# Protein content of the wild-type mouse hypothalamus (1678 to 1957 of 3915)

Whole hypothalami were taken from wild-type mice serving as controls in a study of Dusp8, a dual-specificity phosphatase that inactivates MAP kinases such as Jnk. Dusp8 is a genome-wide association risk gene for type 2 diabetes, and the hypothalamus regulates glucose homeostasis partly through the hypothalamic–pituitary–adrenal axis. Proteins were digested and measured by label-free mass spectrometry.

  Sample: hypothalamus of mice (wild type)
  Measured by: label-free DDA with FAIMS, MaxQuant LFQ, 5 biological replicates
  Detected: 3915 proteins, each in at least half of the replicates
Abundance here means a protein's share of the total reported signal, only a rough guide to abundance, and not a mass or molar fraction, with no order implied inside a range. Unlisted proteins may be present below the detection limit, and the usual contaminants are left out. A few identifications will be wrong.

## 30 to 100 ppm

| Gene | Description |
| --- | --- |
| Abhd16a | Phosphatidylserine lipase ABHD16A |
| Ablim1 | Actin-binding LIM protein 1 |
| Acadsb | Short/branched chain specific acyl-CoA dehydrogenase, mitochondrial |
| Acsf3 | Malonate--CoA ligase ACSF3, mitochondrial |
| Acyp2 | Acylphosphatase-2 |
| Adss1 | Adenylosuccinate synthetase isozyme 1 |
| Aimp1 | Aminoacyl tRNA synthase complex-interacting multifunctional protein 1 |
| Aldh18a1 | Delta-1-pyrroline-5-carboxylate synthase |
| Aldh1b1 | Aldehyde dehydrogenase X, mitochondrial |
| Alyref/Alyref2 | THO complex subunit 4 |
| Ap3m2 | AP-3 complex subunit mu-2 |
| Arf6 | ADP-ribosylation factor 6 |
| Arfgef3 | Brefeldin A-inhibited guanine nucleotide-exchange protein 3 |
| Arhgef12 | Rho guanine nucleotide exchange factor 12 |
| Arl6ip5 | PRA1 family protein 3 |
| Armc10 | Armadillo repeat-containing protein 10 |
| Arpin | Arpin |
| Astn1 | Astrotactin-1 |
| Atg2b | Autophagy-related protein 2 homolog B |
| Atl2 | Atlastin-2 |
| Atp9a | Probable phospholipid-transporting ATPase IIA |
| Cacnb1 | Voltage-dependent L-type calcium channel subunit beta-1 |
| Cbx3 | Chromobox protein homolog 3 |
| Cbx5 | Chromobox protein homolog 5 |
| Ccar2 | Cell cycle and apoptosis regulator protein 2 |
| Chd4 | Chromodomain-helicase-DNA-binding protein 4 |
| Chga | Chromogranin-A |
| Ciapin1 | Anamorsin |
| Ckap4 | Cytoskeleton-associated protein 4 |
| Clint1 | Clathrin interactor 1 |
| Clpp | ATP-dependent Clp protease proteolytic subunit, mitochondrial |
| Copg1 | Coatomer subunit gamma-1 |
| Crat | Carnitine O-acetyltransferase |
| Crk | Adapter molecule crk |
| Crkl | Crk-like protein |
| Crocc | Rootletin |
| Ctnna1 | Catenin alpha-1 |
| Cul5 | Cullin-5 |
| Cyfip1 | Cytoplasmic FMR1-interacting protein 1 |
| Cyria | CYFIP-related Rac1 interactor A |
| Dag1 | Dystroglycan 1 |
| Dhrs4 | Dehydrogenase/reductase SDR family member 4 |
| Dhx15 | ATP-dependent RNA helicase DHX15 |
| Dnajb2 | DnaJ homolog subfamily B member 2 |
| Dync1i1 | Cytoplasmic dynein 1 intermediate chain 1 |
| Eif1 | Eukaryotic translation initiation factor 1 |
| Eif2s1 | Eukaryotic translation initiation factor 2 subunit 1 |
| Eif3h | Eukaryotic translation initiation factor 3 subunit H |
| Eif3k | Eukaryotic translation initiation factor 3 subunit K |
| Elfn2 | Protein phosphatase 1 regulatory subunit 29 |
| Emc1 | ER membrane protein complex subunit 1 |
| Eml1 | Echinoderm microtubule-associated protein-like 1 |
| Enah | Protein enabled homolog |
| Ensa | Alpha-endosulfine |
| Epn1 | Epsin-1 |
| Erh | Enhancer of rudimentary homolog |
| Exoc1 | Exocyst complex component 1 |
| Exoc3 | Exocyst complex component 3 |
| Exoc4 | Exocyst complex component 4 |
| Ezr | Ezrin |
| Fabp7 | Fatty acid-binding protein, brain |
| Fam162a | Protein FAM162A |
| Fam98b | Protein FAM98B |
| Fgg | Fibrinogen gamma chain |
| Folh1 | Glutamate carboxypeptidase 2 |
| Fubp1 | Far upstream element-binding protein 1 |
| Gak | Cyclin-G-associated kinase |
| Gga3 | ADP-ribosylation factor-binding protein GGA3 |
| Gng7 | Guanine nucleotide-binding protein G(I)/G(S)/G(O) subunit gamma-7 |
| Gnl1 | Guanine nucleotide-binding protein-like 1 |
| Golga3 | Golgin subfamily A member 3 |
| Gorasp2 | Golgi reassembly-stacking protein 2 |
| Gpc1 | Glypican-1 |
| Gpx1 | Glutathione peroxidase 1 |
| Grm3 | Metabotropic glutamate receptor 3 |
| Gss | Glutathione synthetase |
| Gstm7 | Glutathione S-transferase Mu 7 |
| Habp4 | Intracellular hyaluronan-binding protein 4 |
| Hdlbp | Vigilin |
| Hmgcs1 | Hydroxymethylglutaryl-CoA synthase, cytoplasmic |
| Hook3 | Protein Hook homolog 3 |
| Hsdl1 | Inactive hydroxysteroid dehydrogenase-like protein 1 |
| Hspa12b | Heat shock 70 kDa protein 12B |
| Hspa13 | Heat shock 70 kDa protein 13 |
| Ide | Insulin-degrading enzyme |
| Idi1 | Isopentenyl-diphosphate Delta-isomerase 1 |
| Ipo4 | Importin-4 |
| Iqgap1 | Ras GTPase-activating-like protein IQGAP1 |
| Iqsec3 | IQ motif and SEC7 domain-containing protein 3 |
| Kpna6 | Importin subunit alpha-7 |
| Lamp1 | Lysosome-associated membrane glycoprotein 1 |
| Larp1 | La-related protein 1 |
| Lman1 | Protein ERGIC-53 |
| Lman2 | Vesicular integral-membrane protein VIP36 |
| Lrrc47 | Leucine-rich repeat-containing protein 47 |
| Lrrc8a | Volume-regulated anion channel subunit LRRC8A |
| Magi1 | Membrane-associated guanylate kinase, WW and PDZ domain-containing protein 1 |
| Magi2 | Membrane-associated guanylate kinase, WW and PDZ domain-containing protein 2 |
| Manf | Mesencephalic astrocyte-derived neurotrophic factor |
| Mboat7 | Membrane-bound acylglycerophosphatidylinositol O-acyltransferase MBOAT7 |
| Metap2 | Methionine aminopeptidase 2 |
| Mrps18b | Small ribosomal subunit protein mS40 |
| Msn | Moesin |
| Mt-Cyb | Cytochrome b |
| Mtfp1 | Mitochondrial fission process protein 1 |
| Mtnd4 | NADH-ubiquinone oxidoreductase chain 4 |
| Mtx1 | Metaxin-1 |
| Nae1 | NEDD8-activating enzyme E1 regulatory subunit |
| Nedd4l | E3 ubiquitin-protein ligase NEDD4-like |
| Nipsnap3b | Protein NipSnap homolog 3B |
| Nlgn2 | Neuroligin-2 |
| Nmral1 | NmrA-like family domain-containing protein 1 |
| Nptx1 | Neuronal pentraxin-1 |
| Nt5dc3 | 5'-nucleotidase domain-containing protein 3 |
| Nudt21 | Cleavage and polyadenylation specificity factor subunit 5 |
| Nudt9 | ADP-ribose pyrophosphatase, mitochondrial |
| Ocrl | Inositol polyphosphate 5-phosphatase OCRL |
| Opa3 | Optic atrophy 3 protein homolog |
| Opalin | Opalin |
| Oscp1 | Protein OSCP1 |
| Padi2 | Protein-arginine deiminase type-2 |
| Pcbd1 | Pterin-4-alpha-carbinolamine dehydratase |
| Pcdh1 | Protocadherin 1 |
| Pcdh17 | Protocadherin 17 |
| Pdcd10 | Programmed cell death protein 10 |
| Pde1a | Dual specificity calcium/calmodulin-dependent 3',5'-cyclic nucleotide phosphodiesterase 1A |
| Pdk2 | [Pyruvate dehydrogenase (acetyl-transferring)] kinase isozyme 2, mitochondrial |
| Penk | Proenkephalin-A |
| Pepd | Xaa-Pro dipeptidase |
| Pgap1 | GPI inositol-deacylase |
| Pigs | GPI-anchor transamidase component PIGS |
| Pitpnb | Phosphatidylinositol transfer protein beta isoform |
| Pitrm1 | Presequence protease, mitochondrial |
| Plaa | Phospholipase A-2-activating protein |
| Pld3 | 5'-3' exonuclease PLD3 |
| Plppr3 | Phospholipid phosphatase-related protein type 3 |
| Plxnc1 | Plexin-C1 |
| Pmpca | Mitochondrial-processing peptidase subunit alpha |
| Pnp | Purine nucleoside phosphorylase |
| Ppif | Peptidyl-prolyl cis-trans isomerase F, mitochondrial |
| Ppp1cb | Serine/threonine-protein phosphatase PP1-beta catalytic subunit |
| Ppp1r12a | Protein phosphatase 1 regulatory subunit 12A |
| Ppp6r2 | Serine/threonine-protein phosphatase 6 regulatory subunit 2 |
| Prkra | Interferon-inducible double-stranded RNA-dependent protein kinase activator A |
| Prpsap1 | Phosphoribosyl pyrophosphate synthase-associated protein 1 |
| Prrc2c | Protein PRRC2C |
| Psmb7 | Proteasome subunit beta type-7 |
| Psmd14 | 26S proteasome non-ATPase regulatory subunit 14 |
| Psmd4 | 26S proteasome non-ATPase regulatory subunit 4 |
| Psmd9 | 26S proteasome non-ATPase regulatory subunit 9 |
| Pspc1 | Paraspeckle component 1 |
| Psph | Phosphoserine phosphatase |
| Ptpn23 | Tyrosine-protein phosphatase non-receptor type 23 |
| Pts | 6-pyruvoyl tetrahydrobiopterin synthase |
| QNG1 | Queuosine 5'-phosphate N-glycosylase/hydrolase |
| Rab11fip5 | Rab11 family-interacting protein 5 |
| Rab22a | Ras-related protein Rab-22A |
| Rab8b | Ras-related protein Rab-8B |
| Rabgap1 | Rab GTPase-activating protein 1 |
| Ralgapb | Ral GTPase-activating protein subunit beta |
| Ranbp3 | Ran-binding protein 3 |
| Rapgef4 | Rap guanine nucleotide exchange factor 4 |
| Rbbp4 | Histone-binding protein RBBP4 |
| Rbbp9 | Serine hydrolase RBBP9 |
| Rbm14 | RNA-binding protein 14 |
| Rheb | GTP-binding protein Rheb |
| Rpl23 | Large ribosomal subunit protein uL14 |
| Rpl27 | Large ribosomal subunit protein eL27 |
| Rpl28 | Large ribosomal subunit protein eL28 |
| Rpl35 | Large ribosomal subunit protein uL29 |
| Rpl36 | Large ribosomal subunit protein eL36 |
| Rps11 | Small ribosomal subunit protein uS17 |
| Rragc/Rragd | Ras-related GTP-binding protein C |
| Rundc3a | RUN domain-containing protein 3A |
| Ruvbl2 | RuvB-like 2 |
| Sae1 | SUMO-activating enzyme subunit 1 |
| Scamp3 | Secretory carrier-associated membrane protein 3 |
| Scn2b | Sodium channel regulatory subunit beta-2 |
| Sec14l2 | SEC14-like protein 2 |
| Sec23a | Protein transport protein Sec23A |
| Sf3b1 | Splicing factor 3B subunit 1 |
| Sf3b3 | Splicing factor 3B subunit 3 |
| Sgtb | Small glutamine-rich tetratricopeptide repeat-containing protein beta |
| Sh3bgrl2 | SH3 domain-binding glutamic acid-rich-like protein 2 |
| Sh3bgrl3 | SH3 domain-binding glutamic acid-rich-like protein 3 |
| Slc16a1 | Monocarboxylate transporter 1 |
| Slc17a7 | Vesicular glutamate transporter 1 |
| Slc25a46 | Mitochondrial outer membrane protein SLC25A46 |
| Slc39a12 | Zinc transporter ZIP12 |
| Slc4a1 | Band 3 anion transport protein |
| Slc7a5 | Large neutral amino acids transporter small subunit 1 |
| Smarcc2 | SWI/SNF complex subunit SMARCC2 |
| Sms | Spermine synthase |
| Snrnp70 | U1 small nuclear ribonucleoprotein 70 kDa |
| Snrpd2 | Small nuclear ribonucleoprotein Sm D2 |
| Snrpd3 | Small nuclear ribonucleoprotein Sm D3 |
| Snta1 | Alpha-1-syntrophin |
| Snx3 | Sorting nexin-3 |
| Snx30 | Sorting nexin-30 |
| Sorbs1 | Sorbin and SH3 domain-containing protein 1 |
| Specc1 | Cytospin-B |
| Src | Proto-oncogene tyrosine-protein kinase Src |
| Srgap2 | SLIT-ROBO Rho GTPase-activating protein 2 |
| Stat3 | Signal transducer and activator of transcription 3 |
| Stxbp5l | Syntaxin-binding protein 5-like |
| Suox | Sulfite oxidase, mitochondrial |
| Svip | Small VCP/p97-interacting protein |
| Synj2bp | Synaptojanin-2-binding protein |
| Synrg | Synergin gamma |
| Taok1 | Serine/threonine-protein kinase TAO1 |
| Tars1 | Threonine--tRNA ligase 1, cytoplasmic |
| Timm8a1/Timm8a2 | Mitochondrial import inner membrane translocase subunit Tim8 A |
| Tiprl | TIP41-like protein |
| Tmed4 | Transmembrane emp24 domain-containing protein 4 |
| Tmem163 | Transmembrane protein 163 |
| Tomm34 | Mitochondrial import receptor subunit TOM34 |
| Tomm40 | Mitochondrial import receptor subunit TOM40 homolog |
| Tpr | Nucleoprotein TPR |
| Trnt1 | CCA tRNA nucleotidyltransferase 1, mitochondrial |
| Tsfm | Elongation factor Ts, mitochondrial |
| Ttc1 | Tetratricopeptide repeat protein 1 |
| Tubg2 | Tubulin gamma-2 chain |
| Txndc5 | Thioredoxin domain-containing protein 5 |
| Uba2 | SUMO-activating enzyme subunit 2 |
| Usp46/Usp12 | Ubiquitin carboxyl-terminal hydrolase 46 |
| Usp7 | Ubiquitin carboxyl-terminal hydrolase 7 |
| Vps26a | Vacuolar protein sorting-associated protein 26A |
| Vps50 | Syndetin |
| Vti1b | Vesicle transport through interaction with t-SNAREs homolog 1B |
| Vwa5a | von Willebrand factor A domain-containing protein 5A |
| Wbp2 | WW domain-binding protein 2 |
| Wfs1 | Wolframin |

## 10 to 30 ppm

| Gene | Protein name |
| --- | --- |
| Adgrl3 | Adhesion G protein-coupled receptor L3 |
| Armt1 | Damage-control phosphatase ARMT1 |
| As3mt | Arsenite methyltransferase |
| Bpgm | Bisphosphoglycerate mutase |
| Camk4 | Calcium/calmodulin-dependent protein kinase type IV |
| Cbarp | Voltage-dependent calcium channel beta subunit-associated regulatory protein |
| Clcn6 | H(+)/Cl(-) exchange transporter 6 |
| Clvs2 | Clavesin-2 |
| Cpne1 | Copine-1 |
| Cpt2 | Carnitine O-palmitoyltransferase 2, mitochondrial |
| Dnajc11 | DnaJ homolog subfamily C member 11 |
| Ech1 | Delta(3,5)-Delta(2,4)-dienoyl-CoA isomerase, mitochondrial |
| Eif4g3 | Eukaryotic translation initiation factor 4 gamma 3 |
| Flnb | Filamin-B |
| Gprc5b | G-protein coupled receptor family C group 5 member B |
| Haghl | Hydroxyacylglutathione hydrolase-like protein |
| Hcfc1 | Host cell factor 1 |
| Hnrnph3 | Heterogeneous nuclear ribonucleoprotein H3 |
| Hsdl2 | Hydroxysteroid dehydrogenase-like protein 2 |
| Hycc2 | Hyccin 2 |
| Lama5 | Laminin subunit alpha-5 |
| Lcmt1 | Leucine carboxyl methyltransferase 1 |
| Lrrc57 | Leucine-rich repeat-containing protein 57 |
| Man2c1 | Alpha-mannosidase 2C1 |
| Ngb | Neuroglobin |
| Nop58 | Nucleolar protein 58 |
| Nptxr | Neuronal pentraxin receptor |
| Oga | Protein O-GlcNAcase |
| Pgm3 | Phosphoacetylglucosamine mutase |
| Pmm1 | Phosphomannomutase 1 |
| Ppfia4 | Liprin-alpha 4 |
| Ppp1r11 | E3 ubiquitin-protein ligase PPP1R11 |
| Ptgr2 | Prostaglandin reductase 2 |
| Rab6b | Ras-related protein Rab-6B |
| Reps2 | RalBP1-associated Eps domain-containing protein 2 |
| Rftn2 | Raftlin-2 |
| Sirt5 | NAD-dependent protein deacylase sirtuin-5, mitochondrial |
| Skt | Sickle tail protein |
| Slc9a6 | Sodium/hydrogen exchanger 6 |
| Susd2 | Sushi domain-containing protein 2 |
| Tanc2 | Protein TANC2 |
| Tecpr1 | Tectonin beta-propeller repeat-containing protein 1 |
| Thrap3 | Thyroid hormone receptor-associated protein 3 |
| Tiam2 | Rho guanine nucleotide exchange factor TIAM2 |
| Tmed9 | Transmembrane emp24 domain-containing protein 9 |
| Vps53 | Vacuolar protein sorting-associated protein 53 homolog |
| Vwa8 | von Willebrand factor A domain-containing protein 8 |
| Wipf2 | WAS/WASL-interacting protein family member 2 |